Title: Proteome of the nucleus pulposus–inner annulus transition zone of young human lumbar discs (1 to 248 of 994)

In the intervertebral disc, the soft nucleus pulposus grades into the lamellar annulus fibrosus without a sharp boundary. This sample covers that mixed zone. It was taken in the anterior, posterior and lateral directions from intact lumbar discs of a young cadaveric donor. Proteins were extracted in guanidine and quantified by label-free mass spectrometry.

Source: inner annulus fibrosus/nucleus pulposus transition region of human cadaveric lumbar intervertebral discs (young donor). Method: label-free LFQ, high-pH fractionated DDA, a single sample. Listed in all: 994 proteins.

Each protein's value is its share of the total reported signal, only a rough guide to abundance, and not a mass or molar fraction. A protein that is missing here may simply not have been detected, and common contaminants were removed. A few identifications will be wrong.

1. ACAN Aggrecan core protein | 180000 ppm
2. FN1 Fibronectin | 100000 ppm
3. COMP Cartilage oligomeric matrix protein | 74000 ppm
4. COL2A1 Collagen alpha-1(II) chain | 62000 ppm
5. CHAD Chondroadherin | 42000 ppm
6. COL6A3 Collagen alpha-3(VI) chain | 36000 ppm
7. COL1A2 Collagen alpha-2(I) chain | 33000 ppm
8. ABI3BP Target of Nesh-SH3 | 32000 ppm
9. BGN Biglycan | 32000 ppm
10. LUM Lumican | 30000 ppm
11. VCAN Versican core protein | 30000 ppm
12. PRELP Prolargin | 22000 ppm
13. DCN Decorin | 20000 ppm
14. CILP Cartilage intermediate layer protein 1 | 17000 ppm
15. CLU Clusterin | 17000 ppm
16. FMOD Fibromodulin | 17000 ppm
17. COL11A2 Collagen alpha-2(XI) chain | 14000 ppm
18. HAPLN1 Hyaluronan and proteoglycan link protein 1 | 13000 ppm
19. COL6A1 Collagen alpha-1(VI) chain | 13000 ppm
20. CILP2 Cartilage intermediate layer protein 2 | 11000 ppm
21. OGN Mimecan | 9900 ppm
22. COL6A2 Collagen alpha-2(VI) chain | 8700 ppm
23. LYZ Lysozyme C | 7600 ppm
24. HSPG2 Basement membrane-specific heparan sulfate proteoglycan core protein | 5900 ppm
25. TNC Tenascin | 5900 ppm
26. VIM Vimentin | 5400 ppm
27. SERPINA1 Alpha-1-antitrypsin | 5200 ppm
28. TNXB Tenascin-X | 5100 ppm
29. APOD Apolipoprotein D | 4500 ppm
30. CLEC3A C-type lectin domain family 3 member A | 4400 ppm
31. SERPINA5 Plasma serine protease inhibitor | 4100 ppm
32. ALB Albumin | 3800 ppm
33. CP Ceruloplasmin | 3500 ppm
34. ANG Angiogenin | 3200 ppm
35. HBB Hemoglobin subunit beta | 3000 ppm
36. FGFBP2 Fibroblast growth factor-binding protein 2 | 2800 ppm
37. C3 Complement C3 | 2600 ppm
38. TGFBI Transforming growth factor-beta-induced protein ig-h3 | 2400 ppm
39. RNASE4 Ribonuclease 4 | 2200 ppm
40. COL11A1 Collagen alpha-1(XI) chain | 2200 ppm
41. PCOLCE Procollagen C-endopeptidase enhancer 1 | 2200 ppm
42. SLPI Antileukoproteinase | 2100 ppm
43. ANXA2/ANXA2P2 Annexin A2 | 2100 ppm
44. PRG4 Proteoglycan 4 | 2000 ppm
45. SERPING1 Plasma protease C1 inhibitor | 1800 ppm
46. ENO1 Alpha-enolase | 1800 ppm
47. GSN Gelsolin | 1800 ppm
48. SERPINE2 Glia-derived nexin | 1700 ppm
49. AEBP1 Adipocyte enhancer-binding protein 1 | 1700 ppm
50. A2M Alpha-2-macroglobulin | 1600 ppm
51. CD109 CD109 antigen | 1500 ppm
52. SERPINA3 Alpha-1-antichymotrypsin | 1500 ppm
53. PCOLCE2 Procollagen C-endopeptidase enhancer 2 | 1400 ppm
54. MFGE8 Lactadherin | 1400 ppm
55. FNDC1 Fibronectin type III domain-containing protein 1 | 1400 ppm
56. TF Serotransferrin | 1300 ppm
57. CCDC80 Coiled-coil domain-containing protein 80 | 1300 ppm
58. COL12A1 Collagen alpha-1(XII) chain | 1300 ppm
59. HTRA1 Serine protease HTRA1 | 1300 ppm
60. THBS1 Thrombospondin-1 | 1200 ppm
61. QSOX1 Sulfhydryl oxidase 1 | 1200 ppm
62. DPT Dermatopontin | 1200 ppm
63. ANXA1 Annexin A1 | 1100 ppm
64. CSPG4 Chondroitin sulfate proteoglycan 4 | 1100 ppm
65. COL3A1 Collagen alpha-1(III) chain | 1100 ppm
66. SOD3 Extracellular superoxide dismutase [Cu-Zn] | 1100 ppm
67. FBN1 Fibrillin-1 | 1000 ppm
68. TNFRSF11B Tumor necrosis factor receptor superfamily member 11B | 1000 ppm
69. C1S Complement C1s subcomponent | 1000 ppm
70. IL17B Interleukin-17B | 1000 ppm
71. CNMD Leukocyte cell-derived chemotaxin 1 | 1000 ppm
72. CFB Complement factor B | 1000 ppm
73. ACTA2/ACTG2 Actin, aortic smooth muscle | 990 ppm
74. COL1A1 Collagen alpha-1(I) chain | 970 ppm
75. PKM Pyruvate kinase PKM | 960 ppm
76. GAPDH Glyceraldehyde-3-phosphate dehydrogenase | 960 ppm
77. SRPX2 Sushi repeat-containing protein SRPX2 | 870 ppm
78. PGK1 Phosphoglycerate kinase 1 | 860 ppm
79. EDIL3 EGF-like repeat and discoidin I-like domain-containing protein 3 | 850 ppm
80. XYLT1 Xylosyltransferase 1 | 840 ppm
81. ANXA5 Annexin A5 | 830 ppm
82. LECT2 Leukocyte cell-derived chemotaxin-2 | 830 ppm
83. LDHA L-lactate dehydrogenase A chain | 800 ppm
84. COL5A1 Collagen alpha-1(V) chain | 790 ppm
85. HBA1 Hemoglobin subunit alpha | 760 ppm
86. MELTF Melanotransferrin | 760 ppm
87. TTN Titin | 740 ppm
88. MATN3 Matrilin-3 | 730 ppm
89. HHIPL2 HHIP-like protein 2 | 720 ppm
90. ASPN Asporin | 710 ppm
91. KRT8 Keratin, type II cytoskeletal 8 | 660 ppm
92. COL5A2 Collagen alpha-2(V) chain | 660 ppm
93. CLEC3B Tetranectin | 650 ppm
94. CTNNB1 Catenin beta-1 | 640 ppm
95. CYTL1 Cytokine-like protein 1 | 640 ppm
96. ITIH5 Inter-alpha-trypsin inhibitor heavy chain H5 | 610 ppm
97. MXRA5 Matrix-remodeling-associated protein 5 | 600 ppm
98. BCAN Brevican core protein | 590 ppm
99. FRZB Secreted frizzled-related protein 3 | 590 ppm
100. TPI1 Triosephosphate isomerase | 570 ppm
101. EMILIN1 EMILIN-1 | 570 ppm
102. MATN2 Matrilin-2 | 540 ppm
103. COL14A1 Collagen alpha-1(XIV) chain | 540 ppm
104. COL15A1 Collagen alpha-1(XV) chain | 540 ppm
105. IGHG1 Immunoglobulin gamma-1 heavy chain | 530 ppm
106. C4B Complement C4-B | 520 ppm
107. CRTAC1 Cartilage acidic protein 1 | 520 ppm
108. ACTG1 Actin, cytoplasmic 2 | 510 ppm
109. SMOC1 SPARC-related modular calcium-binding protein 1 | 510 ppm
110. CFH Complement factor H | 500 ppm
111. LTBP2 Latent-transforming growth factor beta-binding protein 2 | 460 ppm
112. KRT19 Keratin, type I cytoskeletal 19 | 460 ppm
113. CHRDL2 Chordin-like protein 2 | 450 ppm
114. SMOC2 SPARC-related modular calcium-binding protein 2 | 440 ppm
115. TIMP1 Metalloproteinase inhibitor 1 | 430 ppm
116. HAPLN3 Hyaluronan and proteoglycan link protein 3 | 410 ppm
117. ANXA4 Annexin A4 | 400 ppm
118. VIT Vitrin | 400 ppm
119. P0DOX7 Immunoglobulin kappa light chain | 380 ppm
120. THBS3 Thrombospondin-3 | 380 ppm
121. CKM Creatine kinase M-type | 360 ppm
122. LMNA Prelamin-A/C | 360 ppm
123. PLOD1 Procollagen-lysine,2-oxoglutarate 5-dioxygenase 1 | 340 ppm
124. H4C1 Histone H4 | 340 ppm
125. EMILIN3 EMILIN-3 | 330 ppm
126. NID2 Nidogen-2 | 330 ppm
127. PPIB Peptidyl-prolyl cis-trans isomerase B | 330 ppm
128. LOXL2 Lysyl oxidase homolog 2 | 320 ppm
129. ANGPTL2 Angiopoietin-related protein 2 | 310 ppm
130. FTL Ferritin light chain | 310 ppm
131. INHBA Inhibin beta A chain | 300 ppm
132. LOXL3 Lysyl oxidase homolog 3 | 280 ppm
133. PRDX1 Peroxiredoxin-1 | 280 ppm
134. NUCB1 Nucleobindin-1 | 270 ppm
135. COL9A1 Collagen alpha-1(IX) chain | 270 ppm
136. CHST3 Carbohydrate sulfotransferase 3 | 260 ppm
137. CDH1 Cadherin-1 | 260 ppm
138. IGFBP7 Insulin-like growth factor-binding protein 7 | 250 ppm
139. LMAN2 Vesicular integral-membrane protein VIP36 | 250 ppm
140. SSC5D Soluble scavenger receptor cysteine-rich domain-containing protein SSC5D | 250 ppm
141. RARRES2 Retinoic acid receptor responder protein 2 | 240 ppm
142. CXCL12 Stromal cell-derived factor 1 | 240 ppm
143. SPARC SPARC | 230 ppm
144. ENPP2 Autotaxin | 230 ppm
145. RCN3 Reticulocalbin-3 | 230 ppm
146. S100A6 Protein S100-A6 | 220 ppm
147. THBS4 Thrombospondin-4 | 220 ppm
148. C1R Complement C1r subcomponent | 220 ppm
149. CST3 Cystatin-C | 210 ppm
150. PDGFRL Platelet-derived growth factor receptor-like protein | 210 ppm
151. LOX Protein-lysine 6-oxidase | 210 ppm
152. H1-2 Histone H1.2 | 210 ppm
153. SEMA3C Semaphorin-3C | 210 ppm
154. S100A1 Protein S100-A1 | 210 ppm
155. CAVIN1 Caveolae-associated protein 1 | 200 ppm
156. CAPS Calcyphosin | 200 ppm
157. P4HB Protein disulfide-isomerase | 200 ppm
158. OMD Osteomodulin | 200 ppm
159. CLEC11A C-type lectin domain family 11 member A | 200 ppm
160. OAF Out at first protein homolog | 200 ppm
161. ALDOA Fructose-bisphosphate aldolase A | 200 ppm
162. G6PD Glucose-6-phosphate 1-dehydrogenase | 190 ppm
163. HSPA5 Endoplasmic reticulum chaperone BiP | 190 ppm
164. GGH Gamma-glutamyl hydrolase | 190 ppm
165. MPZ Myelin protein P0 | 190 ppm
166. H2BC13/H2BC14/H2BC15/… Histone H2B type 1-L | 190 ppm
167. EEF1A1/EEF1A1P5 Elongation factor 1-alpha 1 | 180 ppm
168. CALU Calumenin | 180 ppm
169. IGFBP5 Insulin-like growth factor-binding protein 5 | 180 ppm
170. GALNT2 Polypeptide N-acetylgalactosaminyltransferase 2 | 180 ppm
171. THBS2 Thrombospondin-2 | 180 ppm
172. MYH7 Myosin-7 | 170 ppm
173. PPIA Peptidyl-prolyl cis-trans isomerase A | 160 ppm
174. HK1 Hexokinase-1 | 160 ppm
175. CCN2 CCN family member 2 | 160 ppm
176. PDIA3 Protein disulfide-isomerase A3 | 160 ppm
177. CCL18 C-C motif chemokine 18 | 160 ppm
178. HTRA3 Serine protease HTRA3 | 150 ppm
179. PTN Pleiotrophin | 150 ppm
180. AGT Angiotensinogen | 150 ppm
181. LRP1 Prolow-density lipoprotein receptor-related protein 1 | 150 ppm
182. UGP2 UTP--glucose-1-phosphate uridylyltransferase | 140 ppm
183. CLSTN1 Calsyntenin-1 | 140 ppm
184. MATN4 Matrilin-4 | 140 ppm
185. CALM3/CALM2/CALM1 Calmodulin-3 | 140 ppm
186. DKK3 Dickkopf-related protein 3 | 140 ppm
187. TUBB4B Tubulin beta-4B chain | 140 ppm
188. EFEMP1 EGF-containing fibulin-like extracellular matrix protein 1 | 140 ppm
189. IGLV6-57 Immunoglobulin lambda variable 6-57 | 140 ppm
190. HSPA1B/HSPA1A Heat shock 70 kDa protein 1B | 140 ppm
191. EEA1 Early endosome antigen 1 | 130 ppm
192. TIMP3 Metalloproteinase inhibitor 3 | 130 ppm
193. H3-3A Histone H3.3 | 130 ppm
194. PLOD2 Procollagen-lysine,2-oxoglutarate 5-dioxygenase 2 | 130 ppm
195. FHL1 Four and a half LIM domains protein 1 | 130 ppm
196. PGAM1 Phosphoglycerate mutase 1 | 130 ppm
197. MB Myoglobin | 130 ppm
198. PRDX6 Peroxiredoxin-6 | 130 ppm
199. SCUBE1 Signal peptide, CUB and EGF-like domain-containing protein 1 | 130 ppm
200. RNASE3 Eosinophil cationic protein | 120 ppm
201. RYR1 Ryanodine receptor 1 | 120 ppm
202. PLA2G2A Phospholipase A2, membrane associated | 120 ppm
203. POFUT2 GDP-fucose protein O-fucosyltransferase 2 | 120 ppm
204. MSN Moesin | 120 ppm
205. HSP90B1 Endoplasmin | 120 ppm
206. GGT2P/GGT1/GGT3P Inactive glutathione hydrolase 2 | 120 ppm
207. APMAP Adipocyte plasma membrane-associated protein | 120 ppm
208. FTH1 Ferritin heavy chain | 120 ppm
209. TUBA1B Tubulin alpha-1B chain | 120 ppm
210. ANOS1 Anosmin-1 | 110 ppm
211. HBD Hemoglobin subunit delta | 110 ppm
212. YWHAZ 14-3-3 protein zeta/delta | 110 ppm
213. TIMP2 Metalloproteinase inhibitor 2 | 110 ppm
214. ATRN Attractin | 110 ppm
215. FBLN7 Fibulin-7 | 110 ppm
216. YWHAE 14-3-3 protein epsilon | 110 ppm
217. IQGAP1 Ras GTPase-activating-like protein IQGAP1 | 110 ppm
218. PMP2 Myelin P2 protein | 110 ppm
219. MYL3 Myosin light chain 3 | 100 ppm
220. PXYLP1 2-phosphoxylose phosphatase 1 | 100 ppm
221. PEBP1 Phosphatidylethanolamine-binding protein 1 | 100 ppm
222. ANXA6 Annexin A6 | 100 ppm
223. MYH1 Myosin-1 | 100 ppm
224. ECM2 Extracellular matrix protein 2 | 100 ppm
225. NES Nestin | 100 ppm
226. PXDN Peroxidasin homolog | 100 ppm
227. C1QTNF3 Complement C1q tumor necrosis factor-related protein 3 | 99 ppm
228. HSP90AA1 Heat shock protein HSP 90-alpha | 99 ppm
229. RPS16 Small ribosomal subunit protein uS9 | 98 ppm
230. ISLR Immunoglobulin superfamily containing leucine-rich repeat protein | 98 ppm
231. HSPA8 Heat shock cognate 71 kDa protein | 97 ppm
232. AHNAK Neuroblast differentiation-associated protein AHNAK | 97 ppm
233. CRYAB Alpha-crystallin B chain | 97 ppm
234. CKB Creatine kinase B-type | 96 ppm
235. HP Haptoglobin | 96 ppm
236. EFEMP2 EGF-containing fibulin-like extracellular matrix protein 2 | 96 ppm
237. FBLN1 Fibulin-1 | 91 ppm
238. LGALS3 Galectin-3 | 90 ppm
239. DNAJC3 DnaJ homolog subfamily C member 3 | 88 ppm
240. ITGAV Integrin alpha-V | 86 ppm
241. APOH Beta-2-glycoprotein 1 | 86 ppm
242. CFHR5 Complement factor H-related protein 5 | 86 ppm
243. SULF2 Extracellular sulfatase Sulf-2 | 85 ppm
244. RBP4 Retinol-binding protein 4 | 85 ppm
245. HHIPL1 HHIP-like protein 1 | 84 ppm
246. PDGFC Platelet-derived growth factor C | 84 ppm
247. PGM1 Phosphoglucomutase-1 | 84 ppm
248. SEPTIN2 Septin-2 | 83 ppm

Aggrecan, fibronectin, cartilage oligomeric matrix protein and type II collagen dominate, much as in the central nucleus. Small leucine-rich proteoglycans such as biglycan, lumican, prolargin, decorin and fibromodulin rank high. This is consistent with a region that blends nucleus and annulus matrix.